# CELE_R08E5.3 (Methyltransferase domain-containing protein), Caenorhabditis elegans

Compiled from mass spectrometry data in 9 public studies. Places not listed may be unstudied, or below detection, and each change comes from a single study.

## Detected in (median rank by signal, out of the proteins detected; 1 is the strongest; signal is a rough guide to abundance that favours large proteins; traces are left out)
whole body [#920 of 5100 (3 studies, 870 to 1700)]
young adult [#1200 of 5200 (2 studies, 1100 to 1400)]
whole organism [#1700 of 4100 (2 studies, 1700 to 1800)]
larva [#2000 of 3300 (1 study)]

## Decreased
soluble fraction of lysate from non-synchronized hsp-17 deletion Caenorhabditis elegans heated at 37 °C; added Sip1 vs no added chaperone: 1.9-fold (n=4)